Title: Bacillus subtilis yjcS Uncharacterized protein YjcS

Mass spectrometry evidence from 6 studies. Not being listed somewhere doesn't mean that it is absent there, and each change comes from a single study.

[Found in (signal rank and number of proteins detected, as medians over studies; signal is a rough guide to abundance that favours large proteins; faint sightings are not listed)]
• cultured cells [#1000 of 1500 (4 studies, 360 to 1100)]
• pellicle biofilm [#1600 of 2500 (1 study)]

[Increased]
• 3% ethanol (60 min) vs untreated, in stressosome deletion strain, in Bacillus subtilis PY79 cells with clean deletion of rsbRA-rsbS and all other stressosome components: 1.9× (n=3)
• 3% ethanol (60 min) vs untreated, in rsbRA/rsbS stop-codon strain, in Bacillus subtilis PY79 cells with stop codons in rsbRA and rsbS and deletion of other stressosome components: 2.8× (n=3)

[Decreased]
• ymcA deletion vs wild type, late exponential phase, in Bacillus subtilis 168 cells grown in LB: 1.6× (n=4)